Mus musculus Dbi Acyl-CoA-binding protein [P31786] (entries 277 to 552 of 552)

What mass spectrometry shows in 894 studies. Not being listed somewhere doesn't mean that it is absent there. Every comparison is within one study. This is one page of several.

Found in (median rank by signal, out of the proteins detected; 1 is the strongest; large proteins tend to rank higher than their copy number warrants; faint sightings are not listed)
- leukemia stem cells — no. 1300 of 6100 (2 studies, 1000 to 1600)
- bone marrow-derived dendritic cells (Mus musculus with Murine coronavirus) — no. 850 of 2600 (1 study)
- late 2-cell embryo — no. 1200 of 5200 (2 studies, 1000 to 1400)
- muscle satellite cells — no. 890 of 2700 (1 study)
- activated B cells — no. 1500 of 7800 (2 studies, 1100 to 2000)
- B cells — no. 1200 of 4700 (2 studies, 850 to 1600)
- pre-B cells — no. 1000 of 3000 (2 studies, 190 to 1800)
- lymph node T cells — no. 1500 of 7000 (1 study)
- N9 microglia — no. 1500 of 6300 (1 study)
- MII oocytes — no. 1400 of 5200 (3 studies, 810 to 1500)
- blood basophils — no. 1200 of 3700 (1 study)
- splenic red pulp macrophages — no. 1600 of 6400 (1 study)
- tail tendon — no. 950 of 2300 (1 study)
- dorsal root ganglion macrophages — no. 850 of 1900 (1 study)
- fibroblasts — no. 1600 of 6400 (2 studies, 1000 to 2100)
- B16 cells — no. 1500 of 5600 (1 study)
- small intestine epithelium — no. 1300 of 4200 (2 studies, 520 to 2100)
- Th17 cells — no. 1400 of 4600 (2 studies, 410 to 2300)
- liver endothelial cells — no. 1300 of 4100 (1 study)
- hematopoietic stem cells — no. 820 of 1500 (3 studies, 420 to 1400)
- TtT/GF cells — no. 940 of 2000 (1 study)
- pulmonary artery smooth muscle cells — no. 1000 of 2200 (1 study)
- induced regulatory T cells — no. 1400 of 3800 (1 study)
- EpH4 cells — no. 940 of 1800 (1 study)
- kidney tubules — no. 1700 of 6100 (2 studies, 1300 to 2200)
- embryo head — no. 1900 of 7400 (1 study)
- cortical neurons (Mus musculus with West Nile virus) — no. 1500 of 4800 (1 study)
- blood myeloid cells — no. 1700 of 6000 (1 study)
- spinal cord macrophages — no. 2100 of 8400 (1 study)
- preosteoclasts — no. 1700 of 5600 (1 study)
- cecal contents (microbial community with Mus musculus) — no. 980 of 1800 (1 study)
- natural killer cells — no. 1700 of 4600 (1 study)
- retinal progenitor cells — no. 1700 of 4700 (1 study)
- hepatoma cells — no. 2600 of 8600 (1 study)
- ear dermis — no. 1300 of 2000 (1 study)
- colon epithelium (Mus musculus with Citrobacter rodentium) — no. 2300 of 6300 (1 study)
- morula — no. 1700 of 3300 (3 studies, 620 to 2600)
- LLC cells — no. 2300 of 5500 (1 study)
- J774A.1 cells — no. 2400 of 5900 (1 study)
- spleen B cells — no. 2400 of 5900 (2 studies, 1800 to 3000)
- late 1-cell embryo — no. 2300 of 5200 (2 studies, 1600 to 3000)
- T-cell blasts — no. 2200 of 4100 (1 study)
- ML-1 cells — no. 2900 of 7000 (1 study)
- C2C12 cells — no. 3000 of 7200 (1 study)
- lineage-negative bone marrow cells — no. 2200 of 4000 (1 study)
- preCFU-E bone marrow progenitors — no. 2300 of 4400 (1 study)
- kidney glomerulus — no. 3400 of 8800 (1 study)
- kidney medullary cells — no. 2400 of 4200 (1 study)
- podocytes — no. 3200 of 7400 (1 study)
- Th2 cells — no. 3200 of 7200 (2 studies, 1800 to 4600)
- KPK cells — no. 2400 of 3700 (1 study)
- glomerular endothelial cells — no. 2500 of 4000 (1 study)
- mini-oocytes — no. 3100 of 6000 (1 study)
- muscle-tendon junction — no. 2300 of 3400 (1 study)
- gastric epithelial cells — no. 2900 of 4400 (1 study)
- MH22a cells — no. 3900 of 6300 (1 study)
- mIMCD3 cells — no. 3800 of 5500 (1 study)

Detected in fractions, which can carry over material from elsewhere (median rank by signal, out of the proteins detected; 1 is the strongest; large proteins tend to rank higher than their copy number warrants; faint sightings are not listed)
- gonadal white adipocytes, culture medium — no. 37 of 6900 (1 study)
- liver, membranes — no. 39 of 3500 (1 study)
- cancer-associated fibroblasts, culture medium — no. 41 of 3400 (1 study)
- mesothelial cells, cytosol — no. 71 of 4200 (1 study)
- cortical cultures, culture medium (Mus musculus with Human alphaherpesvirus 1) — no. 57 of 2600 (1 study)
- cortical cultures, culture medium — no. 62 of 2500 (1 study)
- bone marrow, cytoplasm — no. 120 of 7300 (1 study)
- astrocytes, culture medium — no. 84 of 3400 (1 study)
- inferior colliculus, synaptosome-enriched P2 fraction — no. 100 of 4700 (1 study)
- cortical neuron soma, soma — no. 140 of 5800 (1 study)
- kidney, nuclear extract — no. 160 of 7200 (1 study)
- primary hepatocytes, culture medium — no. 100 of 2900 (1 study)
- liver, nuclear extract — no. 160 of 6500 (1 study)
- Tm1 cells, culture medium — no. 67 of 940 (1 study)
- Melan-a cells, culture medium — no. 66 of 850 (1 study)
- RAW264.7 cells, extracellular vesicles — no. 74 of 930 (1 study)
- brain, peptide fraction (molecular weight cut-off filtrate) — no. 62 of 630 (1 study)
- dental epithelium, nucleus — no. 120 of 2000 (1 study)
- hepatocytes, culture medium — no. 100 of 1400 (1 study)
- blood serum, VLDL — no. 85 of 960 (1 study)
- blood plasma, VLDL — no. 40 of 170 (1 study)
- cortical neuron neurites, neurites — no. 220 of 4500 (1 study)
- hippocampus, soluble fraction — no. 130 of 1500 (1 study)
- sciatic nerve, myelin — no. 110 of 1000 (1 study)
- primary neurons, culture medium — no. 74 of 470 (1 study)
- liver, cytoplasm — no. 280 of 6600 (1 study)
- pancreas, peptide fraction (molecular weight cut-off filtrate) — no. 79 of 510 (1 study)
- cortical neurons, membranes — no. 170 of 1900 (1 study)
- liver, ribosomes — no. 66 of 280 (1 study)
- hippocampus, cytosol — no. 400 of 7800 (1 study)
- cortical neurons, axons — no. 150 of 1100 (1 study)
- blood serum, LDL — no. 91 of 400 (1 study)
- cerebellar neurons, axons — no. 160 of 1100 (1 study)
- 8661 pancreatic cancer cells, culture medium — no. 240 of 2600 (1 study)
- 9091 pancreatic cancer cells, culture medium — no. 250 of 2700 (1 study)
- MC38 cells, culture medium — no. 220 of 1800 (1 study)
- bone marrow c-Kit+ cells, culture medium — no. 170 of 1000 (1 study)
- brain, synaptoneurosomes — no. 350 of 4300 (1 study)
- reprogrammed hepatocytes, culture medium — no. 230 of 1700 (1 study)
- 4T1 cells, extracellular vesicles — no. 190 of 1100 (1 study)
- dental epithelium, cytoplasm — no. 170 of 790 (1 study)
- skeletal muscle, soluble fraction — no. 340 of 3100 (1 study)
- iKras PDAC cells, OOPS organic phase — no. 320 of 2600 (1 study)
- pancreatic cancer cells, culture medium — no. 340 of 2800 (1 study)
- fibroblasts, culture medium — no. 290 of 1900 (2 studies, 280 to 300)
- bone marrow-derived macrophages, culture medium — no. 230 of 1200 (1 study)
- cerebral cortex, synaptoneurosomes — no. 510 of 5500 (2 studies, 410 to 600)
- brain, mitochondria — no. 340 of 2400 (3 studies, 250 to 390)
- cerebral cortex, cytosol — no. 640 of 8200 (1 study)
- lung, nuclear extract — no. 610 of 7400 (1 study)
- mesothelial cells, membranes — no. 560 of 6000 (1 study)
- B16-F10 cells, extracellular vesicles — no. 280 of 1400 (2 studies, 250 to 300)
- liver, mitochondria — no. 340 of 1900 (6 studies, 100 to 630)
- B16-F1 cells, extracellular vesicles — no. 310 of 1500 (1 study)
- kidney, mitochondria — no. 320 of 1600 (1 study)
- brain, extracellular vesicles — no. 300 of 1300 (3 studies, 200 to 400)
- small intestinal epithelial cells, cytosol — no. 590 of 4900 (1 study)
- synaptosomes — no. 470 of 3000 (1 study)
- brown adipocytes, mitochondria — no. 510 of 3200 (1 study)
- dermal fibroblasts, culture medium — no. 320 of 1200 (2 studies, 130 to 500)
- striatum, synaptosomes — no. 830 of 7800 (1 study)
- bone marrow, membranes — no. 870 of 8500 (1 study)
- hippocampus, synaptosomes — no. 610 of 4000 (4 studies, 380 to 800)
- Neuro-2a cells, soluble fraction — no. 350 of 1300 (1 study)
- cerebral cortex, synaptosomes — no. 880 of 8100 (1 study)
- E0771 LM2 cells, plasma membrane — no. 570 of 3300 (1 study)
- gastrocnemius muscle, soluble fraction — no. 660 of 4300 (1 study)
- stem cells, chromatin — no. 660 of 4300 (1 study)
- B16-F1R2 cells, extracellular vesicles — no. 400 of 1500 (1 study)
- brown adipose tissue, mitochondria — no. 370 of 1300 (4 studies, 220 to 1000)
- frontal cortex, synaptosomes — no. 590 of 3100 (1 study)
- brain, membranes — no. 500 of 2300 (2 studies, 160 to 850)
- bone marrow neutrophils, neutrophil extracellular traps — no. 740 of 4600 (1 study)
- embryonic stem cells, cytosol — no. 640 of 3300 (1 study)
- MH-S cells, extracellular vesicles — no. 740 of 4300 (1 study)
- embryonic fibroblasts, culture medium — no. 540 of 2300 (2 studies, 150 to 940)
- liver, nucleus — no. 620 of 2800 (1 study)
- brain microvessels, microvascular fragments — no. 1100 of 9100 (1 study)
- brain endothelial cells, culture medium — no. 540 of 2000 (1 study)
- lung, soluble fraction — no. 550 of 1900 (1 study)
- lung, insoluble fraction — no. 560 of 2000 (1 study)
- heart, membranes — no. 820 of 3800 (2 studies, 730 to 910)
- brain, nucleus — no. 770 of 3100 (1 study)
- brain and spinal cord, myelin — no. 940 of 4400 (1 study)
- embryonic stem cells, chromatin — no. 1400 of 7900 (1 study)
- spinal cord, insoluble fraction — no. 970 of 3800 (1 study)
- liver, post-nuclear supernatant — no. 1000 of 3800 (1 study)
- pancreas, soluble fraction — no. 1200 of 4000 (1 study)

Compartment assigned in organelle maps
- cytosol (UniProt gives endoplasmic reticulum and Golgi) — E14TG2a cells

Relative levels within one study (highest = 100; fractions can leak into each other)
- right ventricle 100, left ventricle 92, right atrium 51, left atrium 44
- liver 100, cerebellum 63, kidney 55, lung 35, down to spleen 24
- liver 100, kidney 53, brain 42
- kidney 100, lung 31, thymus 20, spleen 15
- microglia 100, BV-2 cells 64, cultured microglia 33
- cerebellum 100, hippocampus 62, cerebral cortex 44
- liver 100, kidney 51, brain 35
- gonadal adipose tissue 100, subcutaneous white adipose tissue 71, kidney 56, liver 52, down to spleen 1
- dorsal root ganglion 100, sciatic nerve 43, paw skin 16, dorsal spinal cord 14
- fractions of neural stem cells: cytosol 100, whole 33, nucleus 3
- fractions of 4T1 cells: motile vesicles 100, large extracellular vesicles 84, small extracellular vesicles 72, blebbisomes 68, down to 2800 g pellet 47

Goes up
- conditioned medium of lethally irradiated mouse 3T3-J2 fibroblast feeder cells; low-quality vs standard-quality feeder layer, medium at 6 h: 1.9x (n=3)
- secreted proteins in concentrated culture supernatant of mouse 9091 pancreatic cancer cells; trametinib plus nintedanib (3 days) vs untreated: 1.8x (n=3)
- secreted proteins in concentrated culture supernatant of mouse 9091 pancreatic cancer cells; trametinib plus nintedanib (7 days) vs untreated: 1.6x (n=3)
- mouse Ba/F3 cells expressing FLT3-ITD with the insertion in the juxtamembrane domain; quizartinib (24 h) vs untreated: 1.6x (n=4)
- single pre-implantation mouse embryos; mTOR inhibitor (5 days) vs normal E4.5: 2x (n=4)
- single pre-implantation mouse embryos; FOXO inhibitor vs none, both with L-carnitine under mTOR inhibitor for 5 days: 1.8x (n=5)
- blood plasma of C57BL/6J wild-type mice; Candida albicans infection vs naive, in wild-type mice: 9.5x (n=6)
- blood plasma of 8-week-old C57BL/6J wild-type mice; yeast infection (72 h) vs naive, in wild-type mice: 9.6x (n=6)
- CD8 T cells from spleen of mice; Ant2 knockout vs wild type: quantified only in Ant2 knockout (n=5)
- corpus callosum of mice; lysolecithin lesion at 14 dpi vs no injection: 1.8x (n=5)
- mouse CCE embryonic stem cells; catalytic-mutant LSD1 (A540E/K662A) rescue vs Lsd1 knockout: 1.4x (n=4)
- ultrapure mitochondria isolated from hearts of 17-week-old mice; Ssbp1 knockout vs control: 1.5x (n=5)
- Percoll-purified mitochondria from hearts of mice; Polrmt knockout vs control: 1.6x (n=9)
- hippocampus of female mice; Tg-SwDI vs wild type, both placebo treated: 1.3x (n=4)
- immortalized mouse macrophages (wild type); LPS (6 h) vs untreated: 1.5x (n=3)
- immortalized mouse macrophages with CRISPR MARCKS knockout; LPS (6 h) vs untreated, in MARCKS knockout cells: 1.7x (n=3)
- mini-gut organoids grown from mouse Lgr5+ intestinal stem cells in Matrigel; differentiated enterocyte-like state (Wnt inhibition with IWP-2) vs crypt-like state (Wnt stimulation with CHIR99021): 2.1x (n=3)
- mini-gut organoids grown in Matrigel from mouse Lgr5+ intestinal stem cells; differentiated (Wnt inhibition, IWP-2) vs crypt-like (Wnt stimulation, CHIR99021): 2.2x (n=3)
- small intestinal organoids from VillinCreER T2 Cdk8 flox/flox Cdk19 knockout mice; 4-OHT-induced Cdk8 deletion (Cdk8/19 knockout) vs ethanol vehicle: 1.6x (n=3)
- kidney of adult male C57Bl6 mice; 30% caloric restriction vs ad libitum feeding, both with vehicle: 1.7x (n=5)
- kidney of C57BL/6J mice; 4 weeks vs 1 week of age: 2.1x (n=10)
- whole lenses of postnatal day 30 C57BL/6J mice vs whole lenses of postnatal day 1 C57BL/6J mice; postnatal day 30 vs postnatal day 1, wild type: 3.3x (n=3)
- liver of female Lal-/- (lysosomal acid lipase-deficient) mice; lanifibranor (30 mg/kg, 21 days) vs vehicle: 1.9x (n=4)
- quiescent primary lung fibroblasts from mice, grown to confluence in culture; 450 mOsm/l medium vs 350 mOsm/l control, both at 37 °C: 1.4x (n=2)
- cultured primary mouse mast cells; IL-4 vs untreated: 1.6x (n=4)
- mouse embryonic fibroblast (MEF) cells; osmotic stress (sucrose 450 mosm/L, 24 h) vs control medium, both mock transfected: 2.8x (n=5)
- purified monocytic myeloid-derived suppressor cells differentiated ex vivo from bone marrow of C57BL/6 mice vs ex vivo differentiated bone marrow-derived myeloid cells of C57BL/6 mice cultured in B16F0-MCSF conditioned medium; monocytic MDSC vs TAM: 3.8x (n=3)
- pancreatic islets of female mice; beta-cell Vps41 knockout vs floxed control: 1.7x (n=3)
- right ventricle of adult mice; high-fat diet and L-NAME vs standard chow diet: 1.5x (n=4)
- subcutaneous white adipose tissue of male C57BL/6J mice; cold (5 °C) vs thermoneutral (30 °C), 3 weeks: 1.7x (n=5)
- superior mesenteric artery of 14-week-old mice; smooth muscle-specific LRP1 knockout vs wild type: 13x (n=4)

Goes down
- 3T3-L1 adipocytes differentiated in culture; Lactobacillus reuteri lysate vs untreated, day 8 of differentiation: 2.1x (n=4)
- primary B cells from mouse lymph nodes, activated in culture; LPS + IL-4 stimulation vs naive: 2.9x (n=3)
- primary B cells from mouse lymph nodes; activated vs naive: 1.6x (n=3)
- CD19+ B cells sorted from lymph nodes of adult C57BL/6 mice; LPS and IL-4 (24 h) vs naive: 2.4x (n=3)
- B cells purified from lymph nodes of adult C57BL/6 mice; anti-CD40 (40 h) vs naive: 3.8x (n=3)
- single pre-implantation mouse embryos; L-carnitine vs none, both under mTOR inhibitor for 5 days: 1.8x (n=4)
- membrane fraction of bone marrow cells from INR leukemic mice co-cultured with bone marrow endothelial cells; Compound 27 Elovl1 inhibitor (7 days) vs vehicle: 1.9x (n=3)
- sorted CD45-intermediate B220-intermediate IgM-negative pro- and pre-B cell precursors from bone marrow of mice; leukemia with heterozygous mutant IL7R vs control pro/pre-B cells: 1.7x (n=3)
- sorted CD45-intermediate B220-intermediate IgM-negative pro- and pre-B cell precursors from bone marrow of mice; leukemia with homozygous mutant IL7R vs control pro/pre-B cells: 1.7x (n=3)
- bronchoalveolar lavage fluid of mice; LPS (48 h) vs unchallenged, wild type mice: 3.3x
- bronchoalveolar lavage fluid of mice; LPS (48 h) vs unchallenged, mannose receptor knockout mice: 3.3x
- crude mitochondrial fraction from brown adipose tissue of adult mice; cold (6 °C) for 7 days vs thermoneutrality (30 °C): 1.8x (n=3)
- brown adipose tissue of adult mice; germline Ucp1 knockout vs wild type: 1.7x (n=8)
- conditioned serum-free medium of differentiated C2C12 myotubes; AICAR (0.5 mM, 6 h) vs untreated: 1.6x (n=5)
- primary CD4+ T cells from mice transduced with an empty vector; CD3/CD28 activation for 24 h vs non-stimulated, empty vector: 2.5x (n=4)
- primary CD4+ T cells from mice transduced with an empty vector; CD3/CD28 activation for 48 h vs non-stimulated, empty vector: 2.3x (n=4)
- cochleae of male BALB/c mice vs cochleae of adult male BALB/c mice; neonatal vs normal-hearing adult: 2.7x (n=3)
- EpCAM+ colonic epithelial cells sorted from distal colon of C57BL/6 mice; wild-type C. rodentium-attached cells (6 dpi) vs uninfected: 1.9x (n=3)
- EpCAM+ colonic epithelial cells sorted from distal colon of C57BL/6 mice; CRM12 C. rodentium-attached cells (6 dpi) vs uninfected: 1.8x (n=3)
- cultured mouse cells with mutant ZNG1 vs cultured mouse cells with wild-type ZNG1; ZNG1 mutant vs wild type, both with Beng50: quantified only in WT Beng50 (n=4)
- in vitro activated cytotoxic T lymphocytes from mouse, maintained in IL-2; Usp30 knockout vs wild type, IL-2 maintained: 1.6x (n=4)
- in vitro activated cytotoxic T lymphocytes from mouse, maintained in IL-2; Usp30 knockout vs wild type, both restimulated with anti-CD3 for 4.5 h: 1.6x (n=4)
- in vitro activated cytotoxic T lymphocytes from mouse, maintained in IL-2; Usp30 knockout vs wild type, both restimulated with anti-CD3 for 4.5 h plus cycloheximide: 1.6x (n=4)
- mouse embryonic stem cells (E14TG2a) differentiated towards epiblast-like cells; 72 h of epiblast-like cell induction vs untreated: 1.5x (n=4)
- mouse E14Tg2a embryonic stem cells; serum/LIF steady state vs 2iL ground state: 1.5x (n=3)
- mouse E14Tg2a embryonic stem cells; epiblast-like stem cells (72 h) vs 2iL ground state: 1.6x (n=3)
- mouse E14Tg2a embryonic stem cells; 2iL to serum/LIF for 1 day vs 2iL: 1.8x (n=3)
- mouse E14Tg2a embryonic stem cells; 2iL to serum/LIF for 3 days vs 2iL: 2.9x (n=3)
- mouse E14Tg2a embryonic stem cells; 2iL to serum/LIF for 7 days vs 2iL: 1.5x (n=3)
- epididymal visceral white adipose tissue of mice; 8 weeks high-fat diet vs 8 weeks regular chow: 2.1x (n=5)
- epididymal visceral white adipose tissue of mice; 4 weeks high-fat diet then 4 weeks chow vs 8 weeks regular chow: 2.3x (n=5)
- medium conditioned for 24 h by gonadal white adipose tissue adipocytes from high-fat-diet-fed mice; medium from Atg7 knockout adipocytes vs medium from wild type adipocytes, both on high-fat diet: 2.7x (n=4)
- hearts of 26-day-old Bud23 fl/fl mice; Bud23 knockout (Mck-Cre) vs Cre-negative littermate control: 1.7x (n=3)
- heart tissue of mice; heterozygous Chchd10 mutant knock-in vs wild type: 1.4x (n=4)
- heart of young mice; cardiac-specific Cox10 knockout vs wild type: 1.7x (n=5)
- hippocampus of 10-week-old male mice; CMTR1 conditional knockout (Emx1-Cre) vs wild type: 1.7x (n=4)
- hippocampus of adult male C57BL/6 mice; chronic restraint stress vs no stress, both on control diet: 2.2x (n=8)
- hippocampus of adult male C57BL/6 mice; chronic restraint stress vs no stress, both on Western diet: 1.6x (n=8)
- mouse HL-1 cardiomyocyte cells; hypoxia (10% O2) 48 h vs normoxia: 2.5x (n=3)
- kidney of adult mice; unilateral ureteral obstruction vs sham operation: 1.7x (n=5)
- liver of mice; CDAHFD vs regular chow: 1.7x (n=6)
- liver of LAP-tTA/tetO-MYC mice; MYC-driven hepatocellular carcinoma (MYC on) vs normal liver (MYC off): 2.9x (n=9)
- liver of mice; liver-specific Lonp1 knockout vs wild type: 2.4x (n=3)
- liver of mice; long-acting glucagon analogue vs vehicle, chow diet: 2x (n=4)
- mouse NIH-3T3 fibroblasts; valinomycin vs vehicle: 2.3x (n=3)
- mouse NIH/3T3 fibroblasts; cycloheximide vs control: 1.8x (n=4)
- sorted blood reticulocytes of mice; Ube2h conditional knockout vs wild type: 1.4x (n=3)
- sorted male germ cells from mouse testis; zygotene vs leptotene spermatocytes: 1.5x (n=3)
- murine T cells; hypoxia vs normoxia, wild type: 2.1x (n=4)

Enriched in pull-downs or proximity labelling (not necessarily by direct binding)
- anti-HA lysosome immunoprecipitates from mouse Neuro-2a neuroblastoma cells; TMEM192-3xHA anti-HA LysoIP vs untagged background, cells expressing human APOE3: 11x (n=3)

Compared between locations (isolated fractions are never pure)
- extracellular vesicles from mouse 4T1 breast cancer cells; MoVes vs small EVs: 1.5x higher (n=3)
- Mus musculus bone marrow monocytes; CD11b-high vs CD11b-low precursors, both from control mice: 1.6x higher (n=4)
- Mus musculus brain; pericentric heterochromatin vs whole nuclei, brain: quantified only in brain nuclei (n=3)
- Mus musculus; brain capillary fraction vs whole brain lysate: 6.4x lower (n=4)
- Mus musculus; GFP-positive interneurons vs GFP-negative cells, both sham: 2.5x lower (n=6)
- Mus musculus; dorsal spinal cord vs dorsal root ganglia: 7x lower (n=6)
- FACS-sorted cells from mouse embryonic stem cell-derived gastruloids; RFP-positive vs reporter-negative cells: 1.7x lower (n=3)
- Mus musculus; kidney vs brain: 1.5x higher (n=2)
- Mus musculus nuclear extract; kidney vs liver, ZT7: 2x higher (n=3)
- Mus musculus nuclear extract; kidney vs liver, ZT10: 7.5x lower (n=3)
- heart tissue of mice; left atrium vs left ventricle: 2x lower (n=3)
- Mus musculus; Lgr5-high cells vs Lgr5-low cells: 1.7x higher (n=12)
- Mus musculus; liver vs kidney: 1.7x higher (n=4)
- Mus musculus; liver vs brain: 2.4x higher (n=2)
- Mus musculus liver; pericentric heterochromatin vs whole nuclei, liver: 100x lower (n=3)
- Mus musculus; liver vs brain: 2.9x higher (n=2)
- Mus musculus; lung vs kidney: 3.4x lower (n=3)
- Mus musculus nuclear extract; lung vs liver, ZT7: 1.8x lower (n=3)
- Mus musculus nuclear extract; lung vs liver, ZT10: 17x lower (n=3)
- mouse neural stem cells; nucleus vs whole cell input: 9.9x lower (n=4)
- mouse neural stem cells; nucleus vs cytosol: 31x lower (n=4)
- Mus musculus; sorted mast cells vs total peritoneal exudate cells: 1.9x lower (n=6)
- Mus musculus; pDC vs cDC2: 8.2x higher (n=4)
- Mus musculus; podocytes vs endothelial cells: quantified only in endothelial (n=5)
- Mus musculus; preCFU-E vs preMegE, both wild type: 3.5x lower (n=3)
- heart tissue of mice; right atrium vs right ventricle: 2x lower (n=3)
- Mus musculus T-cell blasts; TIS vs parental cell lysate: quantified only in CD4 T cells (n=3)
- Mus musculus; telencephalon vs cerebellum: 2.2x lower (n=4)

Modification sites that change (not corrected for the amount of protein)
- S2 phosphorylation (P31786): mouse 3T3-L1 adipocytes differentiated in culture; TNF vs untreated, both insulin-stimulated: 1.6x higher (n=4)
- S2 phosphorylation (P31786): mouse Ba/F3 pro-B cells expressing JAK2; JAK2 V617F vs wild-type JAK2, both untreated: 1.8x lower (n=4)
- S2 phosphorylation (P31786): mouse embryonic stem cells grown in SILAC medium; cisplatin (5 µM, 4 h) vs untreated: 1.6x higher (n=6)
- S2 phosphorylation (P31786): mouse embryonic stem cells grown in SILAC medium; etoposide (0.5 µM, 4 h) vs untreated: 9.7x higher (n=2)
- S2 phosphorylation (P31786): liver of mice; long-acting glucagon analogue vs vehicle, chow diet: 2.7x lower (n=4)
- S2 phosphorylation (P31786): BRCA1-deficient KB1P mammary tumours of mice; 15 Gy irradiation vs no irradiation, PARPi-naive tumours: 13x higher (n=12)
- S2 phosphorylation (P31786): BRCA1-deficient KB1P mammary tumours of mice; 15 Gy irradiation vs no irradiation, PARPi-resistant tumours: 14x higher (n=12)
- Y29 phosphorylation (P31786): mouse 3T3-L1 adipocytes differentiated in culture; dexamethasone vs untreated, both insulin-stimulated: 2.6x lower (n=4)
- Y29 phosphorylation (P31786): mouse 3T3-L1 adipocytes differentiated in culture; TNF vs untreated, both insulin-stimulated: 5.8x lower (n=4)
- Y29 phosphorylation (P31786): liver of mice; long-acting glucagon analogue vs vehicle, chow diet: 2.1x lower (n=4)